Proteome of replicating Mycobacterium abscessus ATCC 19977 in Middlebrook 7H9 broth (1 to 209 of 2097)

Mycobacterium abscessus is a rapidly growing non-tuberculous mycobacterium that causes hard-to-treat lung infections and is intrinsically resistant to many antibiotics. The reference strain ATCC 19977 was grown in nutrient-complete Middlebrook 7H9 broth, the actively dividing state used as the baseline in a carbon-starvation persistence model. Whole cells were lysed by bead beating and the proteins digested with trypsin for LC-MS/MS.

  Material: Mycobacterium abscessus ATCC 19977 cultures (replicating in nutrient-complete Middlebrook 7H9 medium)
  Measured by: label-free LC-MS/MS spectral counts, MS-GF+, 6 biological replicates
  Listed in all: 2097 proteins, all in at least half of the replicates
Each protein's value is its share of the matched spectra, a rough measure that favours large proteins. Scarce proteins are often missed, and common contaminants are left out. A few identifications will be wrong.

| Gene name | Protein name | Abundance (%) |
| --- | --- | --- |
| groEL | Chaperonin GroEL | 3.9 |
| tuf | Elongation factor Tu | 1.5 |
| rpoB | DNA-directed RNA polymerase subunit beta | 1.3 |
| MAB_2779c | Glyceraldehyde-3-phosphate dehydrogenase | 1.3 |
| rpoC | DNA-directed RNA polymerase subunit beta' | 1.2 |
| groES | Co-chaperonin GroES | 1.1 |
| rpsA | 30S ribosomal protein S1 | 0.88 |
| dnaK | Chaperone protein DnaK | 0.83 |
| MAB_4203 | Aldehyde dehydrogenase | 0.8 |
| MAB_1512 | Probable fatty acid synthase Fas | 0.78 |
| pnp | Polyribonucleotide nucleotidyltransferase | 0.75 |
| MAB_2730 | Aconitate hydratase | 0.72 |
| atpD | ATP synthase subunit beta | 0.72 |
| MAB_3363c | Electron transfer flavoprotein beta-subunit FixA | 0.7 |
| MAB_0180 | Polyketide synthase PKS13 | 0.68 |
| tig | Trigger factor | 0.67 |
| fusA | Elongation factor G | 0.66 |
| MAB_3362c | Electron transfer flavoprotein alpha-subunit FixB | 0.63 |
| MAB_2824c | Integration host factor (MihF) | 0.62 |
| sucD | Succinate--CoA ligase | 0.62 |
| rplL | Large ribosomal subunit protein bL12 | 0.58 |
| sucC | Succinate--CoA ligase [ADP-forming] subunit beta | 0.56 |
| tsf | Elongation factor Ts | 0.56 |
| MAB_1393c | Multifunctional 2-oxoglutarate metabolism enzyme | 0.55 |
| glcB | Malate synthase G | 0.53 |
| atpA | ATP synthase subunit alpha | 0.52 |
| MAB_4095c | isocitrate lyase | 0.51 |
| MAB_3686c | Isocitrate dehydrogenase | 0.51 |
| MAB_3040c | Probable acyl-CoA dehydrogenase | 0.49 |
| rpoA | DNA-directed RNA polymerase subunit alpha | 0.47 |
| MAB_0939 | Probable polyketide synthase | 0.45 |
| MAB_3631 | Probable propionyl-CoA carboxylase beta chain 5 AccD5 | 0.45 |
| MAB_3643 | biotin carboxylase | 0.42 |
| MAB_4443 | Probable 3-oxoacyl-[acyl-carrier protein] reductase | 0.42 |
| MAB_1192c | Probable acyl-CoA thiolase | 0.41 |
| eno | Enolase | 0.4 |
| MAB_1463 | Probable acetyl-CoA acetyltransferase FadA | 0.39 |
| fumC | Fumarate hydratase class II | 0.39 |
| ahcY | Adenosylhomocysteinase | 0.38 |
| MAB_0851 | 3-hydroxyacyl-CoA dehydrogenase | 0.37 |
| pckG | Phosphoenolpyruvate carboxykinase | 0.35 |
| infB | Translation initiation factor IF-2 | 0.34 |
| gyrA | DNA gyrase subunit A | 0.33 |
| MAB_0487 | Probable cold shock protein A (CspA) | 0.32 |
| pdxS | Pyridoxal 5'-phosphate synthase subunit PdxS | 0.32 |
| MAB_1384 | Probable malate dehydrogenase | 0.32 |
| clpB | Chaperone protein ClpB | 0.31 |
| MAB_1561 | glutamate dehydrogenase | 0.3 |
| MAB_4111c | Epimerase/dehydratase | 0.3 |
| MAB_1967c | Cytochrome bc1 complex Rieske iron-sulfur subunit | 0.29 |
| MAB_3675 | Succinate dehydrogenase flavoprotein subunit | 0.29 |
| MAB_4098c | Probable peptide synthetase NRP | 0.29 |
| MAB_0091 | Ferredoxin-dependent glutamate synthase | 0.29 |
| MAB_4099c | Probable non-ribosomal peptide synthetase | 0.29 |
| atpFH | ATP synthase subunit b-delta | 0.29 |
| MAB_1945c | Dihydrolipoamide acetyltransferase component of pyruvate dehydrogenase complex | 0.29 |
| MAB_3304c | D-3-phosphoglycerate dehydrogenase | 0.29 |
| grpE | Protein GrpE | 0.28 |
| MAB_0850 | Probable acyl-coa thiolase FadA | 0.28 |
| MAB_0740c | Sulfurtransferase | 0.27 |
| MAB_1884c | Pyruvate dehydrogenase E1 component | 0.27 |
| MAB_0546 | Probable ATP-dependent Clp protease ATP-binding subunit | 0.26 |
| MAB_4208 | Succinate-semialdehyde dehydrogenase | 0.26 |
| MAB_0179 | Probable fatty-acid-CoA ligase FadD | 0.26 |
| MAB_2413c | 6-phosphogluconate dehydrogenase, decarboxylating | 0.25 |
| pgk | Phosphoglycerate kinase | 0.25 |
| rplA | Large ribosomal subunit protein uL1 | 0.25 |
| MAB_0181 | Propionyl-CoA carboxylase, beta subunit (PccB) | 0.24 |
| MAB_1933c | Glutamine synthetase | 0.24 |
| MAB_0368 | Short-chain dehydrogenase/reductas | 0.24 |
| MAB_1436 | Threonine synthase | 0.24 |
| MAB_1607 | Possible ribonuclease E Rne | 0.24 |
| MAB_0944 | Citrate synthase | 0.24 |
| MAB_4293 | Fe-S oxidoreductase | 0.24 |
| rplI | Large ribosomal subunit protein bL9 | 0.23 |
| MAB_4127c | Dihydrolipoyl dehydrogenase | 0.23 |
| MAB_0065c | Probable acyl-CoA dehydrogenase (FadE) | 0.23 |
| MAB_4608 | 3-oxoacyl-[acyl-carrier-protein] synthase 1 KasA | 0.23 |
| ilvC | Ketol-acid reductoisomerase (NADP(+)) | 0.22 |
| MAB_4952c | R3H domain-containing protein | 0.22 |
| ftsZ | Cell division protein FtsZ | 0.21 |
| MAB_0343 | Aspartokinase | 0.21 |
| rho | Transcription termination factor Rho | 0.21 |
| MAB_4474 | DUF3068 domain-containing protein | 0.21 |
| MAB_0754c | Probable fatty acid desaturase | 0.21 |
| MAB_4442c | Probable acetyl-CoA acyltransferase | 0.21 |
| MAB_2212 | Probable polyketide synthase | 0.21 |
| katG | Catalase-peroxidase | 0.21 |
| MAB_1877c | 3-oxoacyl-[acyl-carrier-protein] synthase 1 KasA | 0.2 |
| MAB_1876c | Probable propionyl-CoA carboxylase beta chain 6 | 0.2 |
| metK | S-adenosylmethionine synthase | 0.2 |
| MAB_2017 | Cell wall synthesis protein Wag31 | 0.2 |
| frr | Ribosome-recycling factor | 0.2 |
| MAB_1978c | Probable long-chain-fatty-acid--CoA ligase FadD | 0.2 |
| rpsP | Small ribosomal subunit protein bS16 | 0.2 |
| leuB | 3-isopropylmalate dehydrogenase | 0.2 |
| MAB_1915 | Probable fatty-acid-coa ligase FadD | 0.2 |
| MAB_2403 | FHA domain-containing protein | 0.2 |
| MAB_0025 | Peptidyl-prolyl cis-trans isomerase | 0.2 |
| MAB_1140 | Polyketide synthase Pks16 | 0.19 |
| topA | DNA topoisomerase 1 | 0.19 |
| MAB_4083c | Heparin-binding hemagglutinin (Adhesin) | 0.19 |
| MAB_1879c | Malonyl CoA-ACP transacylase FabD | 0.19 |
| alaS | Alanine--tRNA ligase | 0.19 |
| asd | Aspartate-semialdehyde dehydrogenase | 0.18 |
| thiC | Phosphomethylpyrimidine synthase | 0.18 |
| clpP | ATP-dependent Clp protease proteolytic subunit | 0.18 |
| MAB_2814 | Probable lipase LipH | 0.18 |
| MAB_3046 | DNA repair ATPase | 0.18 |
| acsA | Acetyl-coenzyme A synthetase | 0.18 |
| MAB_3467c | 18 kDa antigen (HSP 16.7) | 0.18 |
| ettA | Energy-dependent translational throttle protein EttA | 0.17 |
| MAB_4094c | Probable 3-hydroxybutyryl-CoA dehydrogenase | 0.17 |
| MAB_2340 | Ornithine carbamoyltransferase | 0.17 |
| MAB_4437 | Probable acyl-CoA dehydrogenase FadE | 0.17 |
| gatB | Aspartyl/glutamyl-tRNA(Asn/Gln) amidotransferase subunit B | 0.17 |
| MAB_1189c | Probable methylmalonic acid semialdehyde dehydrogenase MmsA | 0.17 |
| MAB_4254c | Fructose-bisphosphate aldolase | 0.17 |
| argG | Argininosuccinate synthase | 0.17 |
| MAB_1703 | Probable aminotransferase | 0.17 |
| rplK | Large ribosomal subunit protein uL11 | 0.17 |
| glyQS | Glycine--tRNA ligase | 0.17 |
| purL | Phosphoribosylformylglycinamidine synthase subunit PurL | 0.17 |
| MAB_4422 | Succinate dehydrogenase, flavoprotein subunit | 0.17 |
| pyrG | CTP synthase | 0.16 |
| MAB_2711c | Probable methylmalonyl-CoA mutase large subunit MutB | 0.16 |
| car | Carboxylic acid reductase | 0.16 |
| carB | Carbamoyl-phosphate synthase large chain | 0.16 |
| MAB_0972 | Aldehyde dehydrogenase | 0.16 |
| MAB_2726c | MoxR family ATPase | 0.16 |
| greA | Transcription elongation factor GreA | 0.16 |
| MAB_1966c | Cytochrome bc1 complex cytochrome b subunit | 0.16 |
| MAB_3217 | CsbD-like domain-containing protein | 0.16 |
| rplR | Large ribosomal subunit protein uL18 | 0.16 |
| efp | Elongation factor P | 0.16 |
| rplE | Large ribosomal subunit protein uL5 | 0.16 |
| MAB_2639c | Pyruvate kinase | 0.15 |
| gyrB | DNA gyrase subunit B | 0.15 |
| MAB_3753c | ESAT-6-like protein | 0.15 |
| MAB_1594 | Probable ferredoxin oxidoreductase, alpha subunit | 0.15 |
| MAB_0567c | Lipoprotein lpqE | 0.15 |
| MAB_2312 | UspA domain-containing protein | 0.15 |
| ppa | Inorganic pyrophosphatase | 0.15 |
| MAB_3591c | DNA-binding response regulator MtrA | 0.15 |
| MAB_4420 | Uncharacterized protein | 0.15 |
| purH | Bifunctional purine biosynthesis protein PurH | 0.15 |
| sigA | RNA polymerase sigma factor SigA | 0.15 |
| MAB_3897c | MaoC-like domain-containing protein | 0.15 |
| MAB_0126c | Ferritin | 0.15 |
| MAB_3267c | Pyruvate carboxylase | 0.14 |
| pheT | Phenylalanine--tRNA ligase beta subunit | 0.14 |
| leuA | 2-isopropylmalate synthase | 0.14 |
| serC | Phosphoserine aminotransferase | 0.14 |
| MAB_4588c | Probable enoyl-CoA hydratase/isomerase | 0.14 |
| secA | Protein translocase subunit SecA | 0.14 |
| MAB_4940 | Thioredoxin reductase | 0.14 |
| MAB_0964 | Kanamycin biosynthetic protein | 0.14 |
| rplS | Large ribosomal subunit protein bL19 | 0.14 |
| MAB_3618c | Probable acyl-CoA dehydrogenase FadE | 0.14 |
| purA | Adenylosuccinate synthetase | 0.14 |
| ilvD | Dihydroxy-acid dehydratase | 0.13 |
| metZ | O-succinylhomoserine sulfhydrylase | 0.13 |
| acpP | Acyl carrier protein | 0.13 |
| MAB_3676 | succinate dehydrogenase | 0.13 |
| pyrC | Dihydroorotase | 0.13 |
| MAB_2759 | transketolase | 0.13 |
| MAB_3531 | Probable ATP-dependent DEAD-box RNA helicase | 0.13 |
| MAB_4532c | N-acetyltransferase Eis | 0.13 |
| MAB_4604c | Short-chain dehydrogenase/reductase | 0.13 |
| pyrH | Uridylate kinase | 0.13 |
| MAB_3972c | CobQ/CobB/MinD/ParA nucleotide binding domain-containing protein | 0.13 |
| rplU | Large ribosomal subunit protein bL21 | 0.13 |
| MAB_0039c | FHA domain-containing protein | 0.13 |
| MAB_1195 | cystathionine beta-synthase | 0.13 |
| MAB_3481 | Probable acyl-CoA dehydrogenase FadE | 0.13 |
| MAB_4423 | Succinate dehydrogenase, iron-sulfur subunit | 0.13 |
| MAB_2429c | Probable NADH dehydrogenase (NDH) | 0.13 |
| MAB_2207 | Possible polyprenol phosphate mannosyl transferase 1 (Ppm1) | 0.13 |
| MAB_4055c | Acyl-CoA synthetase | 0.13 |
| adk | Adenylate kinase | 0.13 |
| MAB_4204 | Amine oxidase | 0.13 |
| MAB_1569 | DUF5130 domain-containing protein | 0.13 |
| MAB_1178c | Protein PS1 | 0.13 |
| rplJ | Large ribosomal subunit protein uL10 | 0.12 |
| MAB_0108c | Uncharacterized protein | 0.12 |
| MAB_4617 | Methylcitrate dehydratase family (MmgE/PrpD) | 0.12 |
| MAB_3720c | Inosine-5'-monophosphate dehydrognase GuaB3 | 0.12 |
| MAB_3258c | Cell division initiation protein | 0.12 |
| MAB_4907 | Myo-inositol-1-phosphate synthase | 0.12 |
| zwf | Glucose-6-phosphate 1-dehydrogenase | 0.12 |
| MAB_1251c | Fructose-1,6-bisphosphatase | 0.12 |
| MAB_0411c | Anion transporter ATPase | 0.12 |
| rpsB | Small ribosomal subunit protein uS2 | 0.12 |
| MAB_2712c | methylmalonyl-CoA mutase | 0.12 |
| MAB_2722c | Enoyl-[acyl-carrier-protein] reductase | 0.12 |
| glyA | Serine hydroxymethyltransferase | 0.12 |
| MAB_0932c | Citrate synthase CitA | 0.12 |
| MAB_4207 | 4-aminobutyrate aminotransferase (GabT) | 0.12 |
| nusA | Transcription termination/antitermination protein NusA | 0.11 |
| gltX | Glutamate--tRNA ligase | 0.11 |
| atpF | ATP synthase subunit b | 0.11 |
| ffh | Signal recognition particle protein | 0.11 |
| ftsH | ATP-dependent zinc metalloprotease FtsH | 0.11 |
| MAB_2747c | Probable conserved ABC transporter, ATP-binding protein | 0.11 |
| MAB_3350 | Enoyl-CoA hydratase/isomerase | 0.11 |
| MAB_1328 | Aminotransferase | 0.11 |
| MAB_1920 | Probable glutamine synthetase | 0.11 |
| MAB_1574 | Ribose-5-phosphate isomerase B | 0.11 |
| MAB_1158 | Transcriptional regulator, MazG family | 0.11 |

Chaperonin GroEL leads, followed by elongation factor Tu, the RNA polymerase core subunits and glyceraldehyde-3-phosphate dehydrogenase, as expected for a growing bacterium. Enzymes of the citric acid cycle and the glyoxylate shunt (isocitrate lyase, malate synthase G) rank high, together with fatty acid synthase, the mycolic acid condensing enzyme PKS13 and acyl-CoA carboxylase subunits of envelope lipid synthesis. Spectral counts favour long proteins, so very large polypeptides such as RpoB, RpoC and Fas may rank somewhat above their molar abundance.